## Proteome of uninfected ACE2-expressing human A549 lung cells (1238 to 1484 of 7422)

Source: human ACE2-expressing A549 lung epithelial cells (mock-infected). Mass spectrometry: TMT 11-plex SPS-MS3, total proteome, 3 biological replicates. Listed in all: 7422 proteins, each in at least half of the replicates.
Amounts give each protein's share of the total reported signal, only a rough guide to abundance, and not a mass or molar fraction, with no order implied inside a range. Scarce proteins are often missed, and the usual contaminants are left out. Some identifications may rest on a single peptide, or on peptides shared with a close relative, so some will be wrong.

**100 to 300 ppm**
AARSD1
ABCD3
ABHD10
ACBD5
ADNP
ADSL
AGFG1
AGPS
AP2A2
ARFGAP2
ARFGEF1
ARHGAP1
ARHGAP35
ATP1B1
ATXN2L
B2M
BAG2
BAG6
BCAT2
BIN1
BPNT1
BPTF
BSG
BTF3L4
C1QBP
CA12
CALM1
CAPZA2
CCDC124
CCDC25
CD59
CDC5L
CDH2
CDK11B
CEBPZ
CNBP
CNP
CNTNAP4
COPS2
COPS3
COPS5
COX5A
COX6C
CPSF6
CRIP2
CRKL
CTR9
CUL2
CYB5B
DARS2
DBN1
DDAH2
DDOST
DENR
DHCR7
DHRS4
DKC1
DLG1
DNAAF5
DRG1
EGLN1
EIF3M
ELAC2
ELP1
ENSA
ERCC6L
ERMP1
EWSR1
FABP5
FAM136A
FANCI
FDXR
FERMT2
FKBP10
FLOT1
FXR1
GALK1
GGCT
GLO1
GLRX
GMFB
GMPR2
GNPDA1
GOLM1
GOT1
GRB2
HACD3
HCFC1
HMGCS1
HMOX1
HSD17B10
HSPA14
HSPA4L
IDI1
ILK
IMPA1
IMUP
IPO7
ITGB4
KIF23
KLC2
KLC4
LARP1
LARP4B
LBR
LMAN2
LUC7L3
MAP2K2
MAP7D3
MCU
MESD
MIPEP
MLH1
MPST
MRE11
MRPL24
MRPL40
MRPS7
MRPS9
MTA1
MTCH2
MTPN
MYL6B
MYO15B
NAA25
NAA50
NAPG
NCAPH
NDUFA4
NDUFA7
NDUFA9
NKRF
NOC2L
NOC3L
NPC2
NRDC
NSDHL
NSMCE3
NT5C3A
NT5DC1
NUP133
NUP210
NUP50
NUTF2
OAS3
PAFAH1B3
PAK1
PCYOX1
PDS5A
PDS5B
PFDN5
PGLS
PGP
PHKB
PICALM
PITPNB
PKP3
PLXNB2
PMM2
POLD1
POLDIP3
PPFIA1
PPP1CC
PPP2R1B
PPP2R5D
PRMT5
PRPF19
PRPF3
PRPF31
PSMB3
PSMD9
PSME3
PTGES3
PTPN12
PTRH2
PUM3
RAB3GAP2
RACGAP1
RBM26
RBM42
RETSAT
RPL27
RPN2
RPS6KA1
RPSA
RRS1
RSU1
RUFY1
SCARB1
SDHB
SEC23B
SERPINH1
SH3GLB2
SKIC3
SLC7A5
SLIRP
SMU1
SNTB2
SON
SQSTM1
SRP9
STK24
STOM
SUPT6H
SYAP1
TACC1
TBL2
TCEAL4
TFPI2
THOC3
THUMPD1
THUMPD3
TIPRL
TKFC
TM9SF3
TMED10
TMED2
TPD52L2
TPP2
TPPP3
TRIP10
TRIP12
TRMT10C
TRNT1
TSFM
TSR1
TST
TTN
TUBG1
U2SURP
UBAP2
UBE2M
UFD1
USP10
USP14
USP39
VAT1
VPS4A
VTA1
WASH2P
WBP11
XRCC1
YBX1
ZC3H15
ZNF326
ZNF638
ZYX